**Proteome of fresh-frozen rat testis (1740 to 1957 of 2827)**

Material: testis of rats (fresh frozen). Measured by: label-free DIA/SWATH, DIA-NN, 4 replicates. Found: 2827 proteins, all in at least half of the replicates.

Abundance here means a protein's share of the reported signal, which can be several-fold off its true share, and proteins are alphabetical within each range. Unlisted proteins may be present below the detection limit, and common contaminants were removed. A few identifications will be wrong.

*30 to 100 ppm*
Aak1 (AP2-associated protein kinase 1) [P0C1X8]; Abhd6 (Monoacylglycerol lipase ABHD6) [Q5XI64]; Acox1 (Peroxisomal acyl-coenzyme A oxidase 1) [P07872]; Acp2 (Lysosomal acid phosphatase) [P20611]; Adam1 (Disintegrin and metalloproteinase domain-containing protein 1) [P70505]; Adam10 (Disintegrin and metalloproteinase domain-containing protein 10) [Q10743]; Ak8 (Adenylate kinase 8) [Q68FP8]; Akap2 (A-kinase anchor protein 2) [Q5U301]; Angel1 (Protein angel homolog 1) [B2RYM0]; Arfgap1 (ADP-ribosylation factor GTPase-activating protein 1) [Q62848]; Arfgap3 (ADP-ribosylation factor GTPase-activating protein 3) [Q4KLN7]; Arhgef2 (Rho guanine nucleotide exchange factor 2) [Q5FVC2].
Arhgef7 (Rho guanine nucleotide exchange factor 7) [O55043]; Arl2 (ADP-ribosylation factor-like protein 2) [O08697]; Arpc1b (Actin-related protein 2/3 complex subunit 1B) [O88656]; Atl3 (Atlastin-3) [Q0ZHH6]; Atp1a2 (Sodium/potassium-transporting ATPase subunit alpha-2) [P06686]; Atp1b3 (Sodium/potassium-transporting ATPase subunit beta-3) [Q63377]; Atp2b1 (Plasma membrane calcium-transporting ATPase 1) [P11505]; Bcam (Basal cell adhesion molecule) [Q9ESS6]; Brd2 (Bromodomain-containing protein 2) [Q6MGA9]; Brinp1 (BMP/retinoic acid-inducible neural-specific protein 1) [Q925T8]; Cacna1s (Voltage-dependent L-type calcium channel subunit alpha-1S) [Q02485]; Capn2 (Calpain-2 catalytic subunit) [Q07009].
Cavin2 (Caveolae-associated protein 2) [Q66H98]; Ccdc47 (PAT complex subunit CCDC47) [Q5U2X6]; Cdk2 (Cyclin-dependent kinase 2) [Q63699]; Cdkn2aip (CDKN2A-interacting protein) [Q5U2X0]; Cds2 (Phosphatidate cytidylyltransferase 2) [Q91XU8]; Cfdp1 (Craniofacial development protein 1) [Q75UQ2]; Clasp2 (CLIP-associating protein 2) [Q99JD4]; Cluap1 (Clusterin-associated protein 1) [Q6AYJ5]; Cnn3 (Calponin-3) [P37397]; Coq3 (Ubiquinone biosynthesis O-methyltransferase, mitochondrial) [Q63159]; Coq6 (Ubiquinone biosynthesis monooxygenase COQ6, mitochondrial) [Q68FU7]; Coq7 (NADPH-dependent 3-demethoxyubiquinone 3-hydroxylase, mitochondrial) [Q63619].
Cpped1 (Serine/threonine-protein phosphatase CPPED1) [Q66H71]; Cpsf7 (Cleavage and polyadenylation specificity factor subunit 7) [Q5XI29]; Cryl1 (Lambda-crystallin homolog) [Q811X6]; Csnk1d (Casein kinase I isoform delta) [Q06486]; Cst12 (Cystatin-12) [Q8VII2]; Ctsc (Dipeptidyl peptidase 1) [P80067]; Cwc15 (Spliceosome-associated protein CWC15 homolog) [Q5BJP2]; Cyld (Ubiquitin carboxyl-terminal hydrolase CYLD) [Q66H62]; Cyp4f4 (Cytochrome P450 4F4) [P51869]; Dhps (Deoxyhypusine synthase) [Q6AY53]; Dhx30 (ATP-dependent RNA helicase DHX30) [Q5BJS0]; Dkc1 (H/ACA ribonucleoprotein complex subunit DKC1) [P40615].
Dmac2l (ATP synthase subunit s, mitochondrial) [Q5XIM4]; Dnajc10 (DnaJ homolog subfamily C member 10) [Q498R3]; Drc1 (Dynein regulatory complex protein 1) [Q5XI65]; Dus3l (tRNA-dihydrouridine(47) synthase [NAD(P)(+)]-like) [Q3KRC5]; Erap1 (Endoplasmic reticulum aminopeptidase 1) [Q9JJ22]; Ermp1 (Endoplasmic reticulum metallopeptidase 1) [Q6UPR8]; Fads1 (Acyl-CoA (8-3)-desaturase) [Q920R3]; Fbxo6 (F-box only protein 6) [Q923V4]; Fen1 (Flap endonuclease 1) [Q5XIP6]; Fhl2 (Four and a half LIM domains protein 2) [O35115]; Fkbp8 (Peptidyl-prolyl cis-trans isomerase FKBP8) [Q3B7U9]; Fmr1 (Fragile X messenger ribonucleoprotein 1) [Q80WE1].
Folh1 (Glutamate carboxypeptidase 2) [P70627]; Fxn (Frataxin, mitochondrial) [D3ZYW7]; Gaa (Lysosomal alpha-glucosidase) [Q6P7A9]; Gabarapl2 (Gamma-aminobutyric acid receptor-associated protein-like 2) [P60522]; Garin3 (Golgi-associated RAB2B interactor protein 3) [Q66H38]; Gfm1 (Elongation factor G, mitochondrial) [Q07803]; Gfpt1 (Glutamine--fructose-6-phosphate aminotransferase [isomerizing] 1) [P82808]; Ggnbp1 (Gametogenetin-binding protein 1) [Q5J2D6]; Glg1 (Golgi apparatus protein 1) [Q62638]; Glyctk (Glycerate kinase) [Q0VGK3]; Glyr1 (Cytokine-like nuclear factor N-PAC) [Q5RKH0]; Gnpat (Dihydroxyacetone phosphate acyltransferase) [Q9ES71].
Gpat3 (Glycerol-3-phosphate acyltransferase 3) [Q4V8J4]; Gphn (Gephyrin) [Q03555]; Grb2 (Growth factor receptor-bound protein 2) [P62994]; Gstz1 (Maleylacetoacetate isomerase) [P57113]; Gtf2a1 (Transcription initiation factor IIA subunit 1) [O08949]; Gtf2i (General transcription factor II-I) [Q5U2Y1]; Hspb1 (Heat shock protein beta-1) [P42930]; Hsph1 (Heat shock protein 105 kDa) [Q66HA8]; Ilk (Scaffold protein ILK) [Q99J82]; Ilkap (Integrin-linked kinase-associated serine/threonine phosphatase 2C) [Q9Z1Z6]; Itm2b (Integral membrane protein 2B) [Q5XIE8]; Izumo1 (Izumo sperm-egg fusion protein 1) [Q6AY06].
Klc1 (Kinesin light chain 1) [P37285]; Klc4 (Kinesin light chain 4) [Q5PQM2]; Klhl36 (Kelch-like protein 36) [Q66HD2]; Lactb2 (Endoribonuclease LACTB2) [Q561R9]; Lcmt1 (Leucine carboxyl methyltransferase 1) [Q6P4Z6]; Lin7c (Protein lin-7 homolog C) [Q792I0]; Lnpep (Leucyl-cystinyl aminopeptidase) [P97629]; Lrp2 (Low-density lipoprotein receptor-related protein 2) [P98158]; Lss (Lanosterol synthase) [P48450]; Man2a1 (Alpha-mannosidase 2) [P28494]; Mapk9 (Mitogen-activated protein kinase 9) [P49186]; Memo1 (Protein MEMO1) [Q4QQR9].
Mfge8 (Lactadherin) [P70490]; Mink1 (Misshapen-like kinase 1) [F1LP90]; Mroh7 (Maestro heat-like repeat-containing protein family member 7) [A2RUW0]; Naa35 (N-alpha-acetyltransferase 35, NatC auxiliary subunit) [Q6DKG0]; Ncbp1 (Nuclear cap-binding protein subunit 1) [Q56A27]; Ncbp2 (Nuclear cap-binding protein subunit 2) [B1WC40]; Necap2 (Adaptin ear-binding coat-associated protein 2) [Q6P756]; Nme8 (Thioredoxin domain-containing protein 3) [Q715S9]; Oga (Protein O-GlcNAcase) [Q8VIJ5]; Os9 (Protein OS-9) [Q5RKH6]; Pacsin2 (Protein kinase C and casein kinase substrate in neurons 2 protein) [Q9QY17]; Pbxip1 (Pre-B-cell leukemia transcription factor-interacting protein 1) [A2VD12].
Pex3 (Peroxisomal biogenesis factor 3) [Q9JJK4]; Pih1d1 (PIH1 domain-containing protein 1) [Q4V7F5]; Pip4k2c (Phosphatidylinositol 5-phosphate 4-kinase type-2 gamma) [O88370]; Pip4p1 (Type 1 phosphatidylinositol 4,5-bisphosphate 4-phosphatase) [Q5PPM8]; Pklr (Pyruvate kinase PKLR) [P12928]; Pkn2 (Serine/threonine-protein kinase N2) [O08874]; Plrg1 (Pleiotropic regulator 1) [Q9WUC8]; Pnma1 (Paraneoplastic antigen Ma1 homolog) [Q8VHZ4]; Ppm1a (Protein phosphatase 1A) [P20650]; Ppm1f (Protein phosphatase 1F) [Q9WVR7]; Ppp1r14b (Protein phosphatase 1 regulatory subunit 14B) [Q8K3F3]; Ppp1r9a (Neurabin-1) [O35867].
Ppp2r2a/Ppp2r2d (Serine/threonine-protein phosphatase 2A 55 kDa regulatory subunit B alpha isoform) [P36876]; Prp4k (Serine/threonine-protein kinase PRP4 homolog) [Q5RKH1]; Prpsap1 (Phosphoribosyl pyrophosphate synthase-associated protein 1) [Q63468]; Prrc2a (Protein PRRC2A) [Q6MG48]; Prune1 (Exopolyphosphatase PRUNE1) [Q6AYG3]; Ptpn11 (Tyrosine-protein phosphatase non-receptor type 11) [P41499]; Q642A4 (UPF0598 protein C8orf82 homolog); Rab11fip1 (Rab11 family-interacting protein 1) [Q3B7T9]; Rab28 (Ras-related protein Rab-28) [P51158]; Rdh10 (Retinol dehydrogenase 10) [Q80ZF7]; Rfc2 (Replication factor C subunit 2) [Q641W4]; Rmdn3 (Regulator of microtubule dynamics protein 3) [Q66H15].
Rnf123 (E3 ubiquitin-protein ligase RNF123) [D3ZXK7]; Rpl39 (Large ribosomal subunit protein eL39) [P62893]; Rraga (Ras-related GTP-binding protein A) [Q63486]; S100a4 (Protein S100-A4) [P05942]; Sec61a1 (Protein transport protein Sec61 subunit alpha isoform 1) [P61621]; Sel1l (Protein sel-1 homolog 1) [Q80Z70]; Selenof (Selenoprotein F) [Q923V8]; Septin12 (Septin-12) [Q4V8G5]; Septin8 (Septin-8) [B0BNF1]; Serpind1 (Heparin cofactor 2) [Q64268]; Sfr1 (Swi5-dependent recombination DNA repair protein 1 homolog) [Q6TXG9]; Sfxn1 (Sideroflexin-1) [Q63965].
Smn1 (Survival motor neuron protein) [O35876]; Spmip8 (Sperm microtubule inner protein 8) [Q6IMG9]; Srp54 (Signal recognition particle subunit SRP54) [Q6AYB5]; Ssx2ip (Afadin- and alpha-actinin-binding protein) [Q8CGZ2]; Star (Steroidogenic acute regulatory protein, mitochondrial) [P97826]; Strbp (Spermatid perinuclear RNA-binding protein) [Q9JKU6]; Stx18 (Syntaxin-18) [Q68FW4]; Sult1b1 (Sulfotransferase 1B1) [P52847]; Sumo2 (Small ubiquitin-related modifier 2) [P61959]; Suox (Sulfite oxidase, mitochondrial) [Q07116]; Syn2 (Synapsin-2) [Q63537]; Taok3 (Serine/threonine-protein kinase TAO3) [Q53UA7].
Tax1bp1 (Tax1-binding protein 1 homolog) [Q66HA4]; Tmco1 (Calcium load-activated calcium channel) [Q5I0H4]; Tmem11 (Transmembrane protein 11, mitochondrial) [B0BN86]; Top1 (DNA topoisomerase 1) [Q9WUL0]; Traf3ip1 (TRAF3-interacting protein 1) [Q5XIN3]; Tubg1 (Tubulin gamma-1 chain) [P83888]; Txn2 (Thioredoxin, mitochondrial) [P97615]; Txnrd2 (Thioredoxin reductase 2, mitochondrial) [Q9Z0J5]; Ubac1 (Ubiquitin-associated domain-containing protein 1) [Q5XIR9]; Vezt (Vezatin) [Q5XI52]; Vps25 (Vacuolar protein-sorting-associated protein 25) [P0C0A1]; Vps36 (Vacuolar protein-sorting-associated protein 36) [P0C0A2].
Wasl (Actin nucleation-promoting factor WASL) [O08816]; Wdr12 (Ribosome biogenesis protein WDR12) [P61480]; Wdr7 (WD repeat-containing protein 7) [Q9ERH3]; Xrcc1 (DNA repair protein XRCC1) [Q9ESZ0]; Yes1/Src (Tyrosine-protein kinase Yes) [F1LM93].

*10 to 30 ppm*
Acbd3 (Golgi resident protein GCP60) [Q7TNY6]; Aldh16a1 (Aldehyde dehydrogenase family 16 member A1) [Q3T1L0]; Bbs2 (BBSome complex member BBS2) [Q99MH9]; Brox (BRO1 domain-containing protein BROX) [Q4V8K5]; Cdh2 (Cadherin-2) [Q9Z1Y3]; Cog7 (Conserved oligomeric Golgi complex subunit 7) [Q3T1G7]; Crip2 (Cysteine-rich protein 2) [P36201]; Cyb5b (Cytochrome b5 type B) [P04166]; Dcps (m7GpppX diphosphatase) [Q8K4F7]; Dek (Protein DEK) [Q6AXS3]; Dlgap4 (Disks large-associated protein 4) [P97839]; Dnaaf2 (Protein kintoun) [Q5FVL7]; Dnajc5b (DnaJ homolog subfamily C member 5B) [D3ZD82]; Epb41l1 (Band 4.1-like protein 1) [Q9WTP0]; Ezr (Ezrin) [P31977]; Fkbp9 (Peptidyl-prolyl cis-trans isomerase FKBP9) [Q66H94]; Galk2 (N-acetylgalactosamine kinase) [Q5XIG6]; Gar1 (H/ACA ribonucleoprotein complex subunit 1) [Q6AYA1]; Gde1 (Glycerophosphodiester phosphodiesterase 1) [Q9JL55]; Gnaq (Guanine nucleotide-binding protein G(q) subunit alpha) [P82471]; Gstk1 (Glutathione S-transferase kappa 1) [P24473]; Hint3 (Adenosine 5'-monophosphoramidase HINT3) [Q8K3P7]; Isoc2 (Isochorismatase domain-containing protein 2) [Q5U3Z3].
Lgals3bp (Galectin-3-binding protein) [O70513]; Macrod1 (ADP-ribose glycohydrolase MACROD1) [Q8K4G6]; Mecr (Enoyl-[acyl-carrier-protein] reductase, mitochondrial) [Q9Z311]; Mta1 (Metastasis-associated protein MTA1) [Q62599]; Mug2 (Murinoglobulin-2) [Q6IE52]; Nadk2 (NAD kinase 2, mitochondrial) [Q1HCL7]; Ngef (Ephexin-1) [Q5BKC9]; Nudt18 (8-oxo-dGDP phosphatase NUDT18) [Q641Y7]; Nup35 (Nucleoporin NUP35) [Q68FY1]; Ostf1 (Osteoclast-stimulating factor 1) [Q6P686]; Pi4ka (Phosphatidylinositol 4-kinase alpha) [O08662]; Ppp1r9b (Neurabin-2) [O35274]; Rab8b (Ras-related protein Rab-8B) [P70550]; Raver1 (Ribonucleoprotein PTB-binding 1) [Q5XI28]; Sirt1 (NAD-dependent protein deacetylase sirtuin-1) [A0A0G2JZ79]; Smarca4 (SWI/SNF-related matrix-associated actin-dependent regulator of chromatin subfamily A member 4) [Q8K1P7]; Smg9 (Nonsense-mediated mRNA decay factor SMG9) [Q5PQS6]; Trdn (Triadin) [Q9QX75]; Trip13 (Pachytene checkpoint protein 2 homolog) [Q5XHZ9]; Tsga10 (Testis-specific gene 10 protein) [Q9Z220]; Ube2b (Ubiquitin-conjugating enzyme E2 B) [P63149]; Zc3h14 (Zinc finger CCCH domain-containing protein 14) [Q7TMD5].